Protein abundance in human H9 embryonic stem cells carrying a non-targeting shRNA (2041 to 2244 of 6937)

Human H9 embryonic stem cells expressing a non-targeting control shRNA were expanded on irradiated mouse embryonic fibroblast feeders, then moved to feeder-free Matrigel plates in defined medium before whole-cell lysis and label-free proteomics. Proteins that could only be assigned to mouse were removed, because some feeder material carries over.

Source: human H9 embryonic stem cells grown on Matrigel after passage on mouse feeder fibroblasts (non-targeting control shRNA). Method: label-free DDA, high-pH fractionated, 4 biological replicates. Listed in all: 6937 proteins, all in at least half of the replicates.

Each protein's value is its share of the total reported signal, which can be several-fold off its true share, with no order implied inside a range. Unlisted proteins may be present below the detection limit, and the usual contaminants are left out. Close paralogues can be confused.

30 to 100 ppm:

| Gene name | Protein name |
| --- | --- |
| ABT1 | Activator of basal transcription 1 |
| ACBD3 | Golgi resident protein GCP60 |
| AKR7A2 | Aflatoxin B1 aldehyde reductase member 2 |
| ALG1 | Chitobiosyldiphosphodolichol beta-mannosyltransferase |
| ANAPC7 | Anaphase-promoting complex subunit 7 |
| ANKRD17 | Ankyrin repeat domain-containing protein 17 |
| AP3M1 | AP-3 complex subunit mu-1 |
| ARFGAP2 | ADP-ribosylation factor GTPase-activating protein 2 |
| ASPH | Aspartyl/asparaginyl beta-hydroxylase |
| Atad1 | Outer mitochondrial transmembrane helix translocase |
| ATP1A3 | Sodium/potassium-transporting ATPase subunit alpha-3 |
| ATP6V0A1 | V-type proton ATPase 116 kDa subunit a 1 |
| ATRX | Transcriptional regulator ATRX |
| Auh | Methylglutaconyl-CoA hydratase, mitochondrial |
| BANF1 | Barrier-to-autointegration factor |
| BCAM | Basal cell adhesion molecule |
| CCNK | Cyclin-K |
| CD63 | CD63 antigen |
| CDCA2 | Cell division cycle-associated protein 2 |
| Cdk9 | Cyclin-dependent kinase 9 |
| CECR2 | Chromatin remodeling regulator CECR2 |
| CHCHD3 | MICOS complex subunit MIC19 |
| CHD8 | Chromodomain-helicase-DNA-binding protein 8 |
| CLNS1A | Methylosome subunit pICln |
| CMAS | N-acylneuraminate cytidylyltransferase |
| CMSS1 | Protein CMSS1 |
| CNNM3 | Metal transporter CNNM3 |
| COPG1 | Coatomer subunit gamma-1 |
| COX7A2 | Cytochrome c oxidase subunit 7A2, mitochondrial |
| CPT1A | Carnitine O-palmitoyltransferase 1, liver isoform |
| CSTF2 | Cleavage stimulation factor subunit 2 |
| CSTF2T | Cleavage stimulation factor subunit 2 tau variant |
| CTBP1 | C-terminal-binding protein 1 |
| CTCF | Transcriptional repressor CTCF |
| CTSC | Dipeptidyl peptidase 1 |
| CUTA | Protein CutA |
| CZIB | CXXC motif containing zinc binding protein |
| DCTN4 | Dynactin subunit 4 |
| DDX41 | Probable ATP-dependent RNA helicase DDX41 |
| DDX47 | Probable ATP-dependent RNA helicase DDX47 |
| DHTKD1 | 2-oxoadipate dehydrogenase complex component E1 |
| DHX29 | ATP-dependent RNA helicase DHX29 |
| DHX36 | ATP-dependent DNA/RNA helicase DHX36 |
| DHX38 | Pre-mRNA-splicing factor ATP-dependent RNA helicase PRP16 |
| DNAJA3 | DnaJ homolog subfamily A member 3, mitochondrial |
| DNPEP | Aspartyl aminopeptidase |
| DPY30 | Protein dpy-30 homolog |
| DYNLRB1/DYNLRB2 | Dynein light chain roadblock-type 1 |
| EIF2B1 | Translation initiation factor eIF2B subunit alpha |
| EIF2B4 | Translation initiation factor eIF2B subunit delta |
| ELP3 | Elongator complex protein 3 |
| EP300 | Histone acetyltransferase p300 |
| EXOC3 | Exocyst complex component 3 |
| EXOC7 | Exocyst complex component 7 |
| FAM98A | Protein FAM98A |
| Fau | Ubiquitin-like FUBI-ribosomal protein eS30 fusion protein |
| FGD4 | FYVE, RhoGEF and PH domain-containing protein 4 |
| FLVCR1 | Choline/ethanolamine transporter FLVCR1 |
| FN1 | Fibronectin |
| FOXK2 | Forkhead box protein K2 |
| FOXRED1 | FAD-dependent oxidoreductase domain-containing protein 1 |
| FRAS1 | Extracellular matrix organizing protein FRAS1 |
| FTO | Alpha-ketoglutarate-dependent dioxygenase FTO |
| FXN | Frataxin, mitochondrial |
| GALNT2 | Polypeptide N-acetylgalactosaminyltransferase 2 |
| GCC2 | GRIP and coiled-coil domain-containing protein 2 |
| GGH | Gamma-glutamyl hydrolase |
| GLB1 | Beta-galactosidase |
| GLMN | Glomulin |
| GNPDA1 | Glucosamine-6-phosphate deaminase 1 |
| GORASP2 | Golgi reassembly-stacking protein 2 |
| GRAMD1A | Protein Aster-A |
| GRIPAP1 | GRIP1-associated protein 1 |
| GSR | Glutathione reductase, mitochondrial |
| GTF2F2 | General transcription factor IIF subunit 2 |
| GTPBP6 | Putative GTP-binding protein 6 |
| HAT1 | Histone acetyltransferase type B catalytic subunit |
| HDAC1 | Histone deacetylase 1 |
| HEBP2 | Heme-binding protein 2 |
| HIBADH | 3-hydroxyisobutyrate dehydrogenase, mitochondrial |
| HNRNPLL | Heterogeneous nuclear ribonucleoprotein L-like |
| HP1BP3 | Heterochromatin protein 1-binding protein 3 |
| HSDL2 | Hydroxysteroid dehydrogenase-like protein 2 |
| HTATIP2 | Protein HTATIP2 |
| IDI1 | Isopentenyl-diphosphate Delta-isomerase 1 |
| IGSF8 | Immunoglobulin superfamily member 8 |
| ILK | Scaffold protein ILK |
| JPT2 | Jupiter microtubule associated homolog 2 |
| KIAA1217 | Sickle tail protein homolog |
| KIDINS220 | Kinase D-interacting substrate of 220 kDa |
| KRT7 | Keratin, type II cytoskeletal 7 |
| LARP7 | La-related protein 7 |
| LEO1 | RNA polymerase-associated protein LEO1 |
| LMAN2 | Vesicular integral-membrane protein VIP36 |
| LSM14A | Protein LSM14 homolog A |
| LSM14B | Protein LSM14 homolog B |
| LUC7L | Putative RNA-binding protein Luc7-like 1 |
| MAPK1 | Mitogen-activated protein kinase 1 |
| MGST3 | Glutathione S-transferase 3, mitochondrial |
| MLH1 | DNA mismatch repair protein Mlh1 |
| MRPL11 | Large ribosomal subunit protein uL11m |
| MRPL28 | Large ribosomal subunit protein bL28m |
| MRPL46 | Large ribosomal subunit protein mL46 |
| MRPS17 | Small ribosomal subunit protein uS17m |
| MRPS26 | Small ribosomal subunit protein mS26 |
| MRPS33 | Small ribosomal subunit protein mS33 |
| MRPS5 | Small ribosomal subunit protein uS5m |
| MSN | Moesin |
| NAXE | NAD(P)H-hydrate epimerase |
| NBN | Nibrin |
| NCBP2 | Nuclear cap-binding protein subunit 2 |
| NCOR2 | Nuclear receptor corepressor 2 |
| NDUFA6 | NADH dehydrogenase [ubiquinone] 1 alpha subcomplex subunit 6 |
| NDUFB6 | NADH dehydrogenase [ubiquinone] 1 beta subcomplex subunit 6 |
| NDUFV2 | NADH dehydrogenase [ubiquinone] flavoprotein 2, mitochondrial |
| NELFE | Negative elongation factor E |
| NFS1 | Cysteine desulfurase |
| NIP7 | 60S ribosome subunit biogenesis protein NIP7 homolog |
| NLE1 | Notchless protein homolog 1 |
| NNT | NAD(P) transhydrogenase, mitochondrial |
| NOP9 | Nucleolar protein 9 |
| NUP43 | Nucleoporin Nup43 |
| OXA1L | Mitochondrial inner membrane protein OXA1L |
| P3H1 | Prolyl 3-hydroxylase 1 |
| PAXBP1 | PAX3- and PAX7-binding protein 1 |
| PBXIP1 | Pre-B-cell leukemia transcription factor-interacting protein 1 |
| PCF11 | Pre-mRNA cleavage complex 2 protein Pcf11 |
| PCM1 | Pericentriolar material 1 protein |
| PDCL3 | Phosducin-like protein 3 |
| PDLIM5 | PDZ and LIM domain protein 5 |
| PI4K2A | Phosphatidylinositol 4-kinase type 2-alpha |
| PIGS | GPI-anchor transamidase component PIGS |
| PIGT | GPI-anchor transamidase component PIGT |
| PIK3C2A | Phosphatidylinositol 4-phosphate 3-kinase C2 domain-containing subunit alpha |
| PINX1 | PIN2/TERF1-interacting telomerase inhibitor 1 |
| PIPOX | Peroxisomal sarcosine oxidase |
| PKN2 | Serine/threonine-protein kinase N2 |
| PKP2 | Plakophilin-2 |
| PLS1 | Plastin-1 |
| PNKP | Bifunctional polynucleotide phosphatase/kinase |
| POGLUT2 | Protein O-glucosyltransferase 2 |
| Polr2l | DNA-directed RNA polymerases I, II, and III subunit RPABC5 |
| Ppig | Peptidyl-prolyl cis-trans isomerase G |
| PPM1B | Protein phosphatase 1B |
| PPOX | Protoporphyrinogen oxidase |
| PPP2R5E | Serine/threonine-protein phosphatase 2A 56 kDa regulatory subunit epsilon isoform |
| PRODH | Proline dehydrogenase 1, mitochondrial |
| PRRC2B | Protein PRRC2B |
| PUDP | Pseudouridine-5'-phosphatase |
| PWP1 | Periodic tryptophan protein 1 homolog |
| RAB2A | Ras-related protein Rab-2A |
| RAB43 | Ras-related protein Rab-43 |
| RAB5A | Ras-related protein Rab-5A |
| Rab6a | Ras-related protein Rab-6A |
| RAD51 | DNA repair protein RAD51 homolog 1 |
| RAP1GDS1 | Rap1 GTPase-GDP dissociation stimulator 1 |
| RAP2C | Ras-related protein Rap-2c |
| RBBP5 | Retinoblastoma-binding protein 5 |
| RBFOX2/RBFOX1/RBFOX3 | RNA binding protein fox-1 homolog 2 |
| RBM15B | Putative RNA-binding protein 15B |
| RBM42 | RNA-binding protein 42 |
| RHOT1 | Mitochondrial Rho GTPase 1 |
| RIOX1 | Ribosomal oxygenase 1 |
| RNH1 | Ribonuclease inhibitor |
| RPP30 | Ribonuclease P protein subunit p30 |
| RREB1 | Ras-responsive element-binding protein 1 |
| RRM2B | Ribonucleoside-diphosphate reductase subunit M2 B |
| RTF1 | RNA polymerase-associated protein RTF1 homolog |
| SCYL2 | SCY1-like protein 2 |
| SDF4 | 45 kDa calcium-binding protein |
| SDHA | Succinate dehydrogenase [ubiquinone] flavoprotein subunit, mitochondrial |
| Sec22b | Vesicle-trafficking protein SEC22b |
| SEC24D | Protein transport protein Sec24D |
| SF3B6 | Splicing factor 3B subunit 6 |
| SFSWAP | Splicing factor, suppressor of white-apricot homolog |
| SKIC2 | Superkiller complex protein 2 |
| SLC38A1 | Sodium-coupled neutral amino acid symporter 1 |
| Snrpf | Small nuclear ribonucleoprotein F |
| SNX1 | Sorting nexin-1 |
| SPG7 | Mitochondrial inner membrane m-AAA protease component paraplegin |
| SPINT1 | Kunitz-type protease inhibitor 1 |
| SRBD1 | S1 RNA-binding domain-containing protein 1 |
| SSR4 | Translocon-associated protein subunit delta |
| STUB1 | E3 ubiquitin-protein ligase CHIP |
| SWAP70 | Switch-associated protein 70 |
| THOC5 | THO complex subunit 5 |
| TM9SF4 | Transmembrane 9 superfamily member 4 |
| TMA16 | Translation machinery-associated protein 16 |
| Tmco1 | Calcium load-activated calcium channel |
| TMX2 | Thioredoxin-related transmembrane protein 2 |
| TPP1 | Tripeptidyl-peptidase 1 |
| TRMT1L | tRNA (guanine(27)-N(2))-dimethyltransferase |
| UBE2C | Ubiquitin-conjugating enzyme E2 C |
| UBE2V1 | Ubiquitin-conjugating enzyme E2 variant 1 |
| UPF1 | Regulator of nonsense transcripts 1 |
| WASHC5 | WASH complex subunit 5 |
| WDR46 | WD repeat-containing protein 46 |
| WNK1 | Serine/threonine-protein kinase WNK1 |
| XPC | DNA repair protein complementing XP-C cells |
| XPNPEP1 | Xaa-Pro aminopeptidase 1 |
| YTHDF3 | YTH domain-containing family protein 3 |
| ZNF106 | Zinc finger protein 106 |
| ZNF22 | Zinc finger protein 22 |
| ZPR1 | Zinc finger protein ZPR1 |